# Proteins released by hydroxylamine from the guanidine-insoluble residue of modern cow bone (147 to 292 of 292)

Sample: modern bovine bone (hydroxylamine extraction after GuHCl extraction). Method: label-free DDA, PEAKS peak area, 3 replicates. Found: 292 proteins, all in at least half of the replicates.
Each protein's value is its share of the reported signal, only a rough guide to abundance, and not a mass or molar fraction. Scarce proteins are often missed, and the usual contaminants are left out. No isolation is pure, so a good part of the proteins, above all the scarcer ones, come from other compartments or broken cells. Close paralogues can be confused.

Rank	Gene or accession	Protein name	Abundance (ppm)
147	TUBB5	Tubulin beta-5 chain	1.5
148	ATP5F1B	ATP synthase F(1) complex catalytic subunit beta, mitochondrial	1.5
149	PPIA	Peptidyl-prolyl cis-trans isomerase A	1.5
150	TPI1	Triosephosphate isomerase	1.4
151	CFB	Complement factor B	1.4
152	TUBB4B	Tubulin beta-4B chain	1.4
153	Q861V5	Peptidyl-prolyl cis-trans isomerase	1.4
154	Q864S5	Peptidyl-prolyl cis-trans isomerase	1.4
155	Q9N138	Peptidyl-prolyl cis-trans isomerase	1.4
156	C1QC	Adiponectin B	1.4
157	PHOSPHO1	Phosphoethanolamine/phosphocholine phosphatase 1	1.4
158	C6	Complement component C6	1.4
159	KNG1	Kininogen-1	1.3
160	CLU	Clusterin	1.3
161	DSTN	Destrin	1.3
162	KIF12	Protein AMBP	1.3
163	PLS3	Plastin-3	1.3
164	A0A3Q1LPG0	Ig-like domain-containing protein	1.3
165	CD9	CD9 antigen	1.3
166	MYO1B	Myosin IB	1.2
167	RAC1	Ras-related C3 botulinum toxin substrate 1	1.1
168	CALR	Calreticulin	1.1
169	BMP1	Metalloendopeptidase	1
170	Q9BGI4	Peroxiredoxin 1	0.99
171	A0A3Q1MIR5	1-cysPrx_C domain-containing protein	0.99
172	PRDX1	Peroxiredoxin-1	0.99
173	Q6XL68	Aggrecan	0.97
174	ACAN	Aggrecan core protein	0.97
175	TUBB4A	Tubulin beta-4A chain	0.97
176	LDHB	L-lactate dehydrogenase B chain	0.91
177	MYL6	Myosin light polypeptide 6	0.91
178	MYL1	Myosin light chain 1/3, skeletal muscle isoform	0.86
179	PDIA3	Protein disulfide-isomerase	0.83
180	MYH2	Myosin-2	0.79
181	TAGLN2	Transgelin-2	0.77
182	PFN1	Profilin-1	0.77
183	EMILIN1	Elastin microfibril interfacer 1	0.76
184	GNAI2	G protein subunit alpha i2	0.72
185	ECM2	Extracellular matrix protein 2	0.71
186	TPM1	Tropomyosin alpha-1 chain	0.71
187	AHNAK	AHNAK nucleoprotein	0.7
188	PDIA4	Protein disulfide-isomerase A4	0.69
189	AK1	Adenylate kinase isoenzyme 1	0.68
190	CD44	CD44 antigen	0.67
191	C7	Complement component C7	0.67
192	CD36	Platelet glycoprotein 4	0.67
193	PRDX2	Peroxiredoxin-2	0.66
194	A0A3Q1M4L0	HipN domain-containing protein	0.65
195	TTR	Transthyretin	0.63
196	SFN	14-3-3 protein sigma	0.6
197	YWHAB	14-3-3 protein beta/alpha	0.6
198	YWHAG	14-3-3 protein gamma	0.6
199	YWHAQ	14-3-3 protein theta	0.6
200	YWHAH	14-3-3 protein eta	0.6
201	PHEX	Phosphate regulating endopeptidase homolog X-linked	0.54
202	PARK7	Parkinson disease protein 7 homolog	0.53
203	C8A	Complement C8 alpha chain	0.52
204	PRKCSH	Glucosidase 2 subunit beta	0.5
205	QSOX1	Sulfhydryl oxidase	0.49
206	MYL12B	Myosin regulatory light chain 12B	0.48
207	APOA4	Apolipoprotein A-IV	0.48
208	F1N3R2	Large ribosomal subunit protein uL11	0.47
209	RPL12	Large ribosomal subunit protein uL11	0.47
210	Q862L6	60S ribosomal protein L12	0.47
211	SEPTIN6	Septin	0.46
212	SEPTIN11	Septin-11	0.46
213	SEPTIN7	Septin	0.46
214	DPYSL2	Dihydropyrimidinase-related protein 2	0.45
215	FLNB	Filamin B	0.45
216	RPLP2	Large ribosomal subunit protein P2	0.44
217	MXRA8	Matrix remodeling-associated protein 8	0.43
218	LOC100847119	Uncharacterized protein	0.42
219	DDOST	Dolichyl-diphosphooligosaccharide--protein glycosyltransferase 48 kDa subunit	0.42
220	B2M	Beta-2-microglobulin	0.42
221	LOC790886	Complement factor H	0.42
222	PLS1	Plastin-1	0.42
223	PDGFRL	Platelet-derived growth factor receptor-like protein	0.41
224	LGALS1	Galectin-1	0.4
225	PYGB	Alpha-1 4 glucan phosphorylase	0.4
226	PYGM	Alpha-1 4 glucan phosphorylase	0.4
227	RPS8	Small ribosomal subunit protein eS8	0.38
228	CYB5R3	NADH-cytochrome b5 reductase	0.38
229	HNRNPD	HNRNPD protein	0.36
230	RCN3	Reticulocalbin-3	0.36
231	MDH2	Malate dehydrogenase, mitochondrial	0.36
232	C8G	Complement C8 gamma chain	0.35
233	C8B	Complement component C8 beta chain	0.34
234	ANXA6	Annexin A6	0.34
235	PDIA6	Protein disulfide-isomerase A6	0.31
236	PGM1	Phosphoglucomutase-1	0.3
237	PGK1	Phosphoglycerate kinase 1	0.3
238	VIT	Vitrin	0.3
239	GPI	Glucose-6-phosphate isomerase	0.29
240	MYLPF	Myosin regulatory light chain 2 skeletal muscle isoform	0.29
241	NCL	Nucleolin	0.28
242	GNAI1	Guanine nucleotide-binding protein G(i) subunit alpha-1	0.28
243	A0A3Q1MHP8	Uncharacterized protein	0.28
244	RPL27A	60S ribosomal protein L27a	0.26
245	CKB	Creatine kinase B-type	0.26
246	PEBP1	Phosphatidylethanolamine-binding protein 1	0.26
247	HSP90AB1	Heat shock protein HSP 90-beta	0.25
248	C5	Complement C5a anaphylatoxin	0.25
249	ITIH1	Inter-alpha-trypsin inhibitor heavy chain H1	0.25
250	MYH8	Myosin heavy chain 8	0.24
251	OLFML1	Olfactomedin like 1	0.23
252	FKBP9	Peptidyl-prolyl cis-trans isomerase FKBP9	0.23
253	A0A3Q1MRD2	Protein disulfide-isomerase A6	0.23
254	DPYSL3	DPYSL3 protein	0.22
255	PLEC	Plectin	0.22
256	RPL11	Large ribosomal subunit protein uL5	0.21
257	RPL13A	Large ribosomal subunit protein uL13	0.21
258	GDI2	Rab GDP dissociation inhibitor	0.2
259	RPN1	Dolichyl-diphosphooligosaccharide--protein glycosyltransferase subunit 1	0.2
260	Q32T06	Endopin 2C	0.19
261	SERPINA3-7	Serpin A3-7	0.19
262	GSTP1	Glutathione S-transferase	0.18
263	HSPD1	60 kDa heat shock protein mitochondrial	0.18
264	SEPTIN9	Septin 9	0.17
265	MAN2B1	Alpha-mannosidase	0.17
266	RPL18	60S ribosomal protein L18	0.17
267	RPS4	Small ribosomal subunit protein eS4	0.16
268	Gnas	Guanine nucleotide binding protein alpha subunit	0.16
269	PLOD1	Procollagen-lysine,2-oxoglutarate 5-dioxygenase 1	0.15
270	HSPA1A	Heat shock 70 kDa protein 1A	0.15
271	THBS4	Thrombospondin-4	0.15
272	TAGLN	Transgelin	0.14
273	CS	Citrate synthase, mitochondrial	0.14
274	LASP1	LIM and SH3 domain protein 1	0.14
275	PODN	Podocan	0.14
276	APOE	Apolipoprotein E	0.13
277	A0A3Q1LJT1	Ig-like domain-containing protein	0.12
278	HNRNPU	Heteroous nuclear ribonucleoprotein U	0.12
279	CCDC80	Coiled-coil domain containing 80	0.1
280	RPS6	Small ribosomal subunit protein eS6	0.092
281	CORO1C	Coronin	0.086
282	TUBA1A	Tubulin alpha chain	0.077
283	TUBA1D	Tubulin alpha chain	0.077
284	MYH1	Myosin-1	0.077
285	GLG1	Golgi apparatus protein 1	0.075
286	GOT2	Aspartate aminotransferase, mitochondrial	0.072
287	P4HA2	Procollagen-proline 4-dioxygenase	0.072
288	P81947	Tubulin alpha-1B chain	0.07
289	RPS16	Small ribosomal subunit protein uS9	0.067
290	E1BAT6	Small ribosomal subunit protein uS9	0.067
291	COPA	Coatomer subunit alpha	0.057
292	SSR4	Translocon-associated protein subunit delta	0.038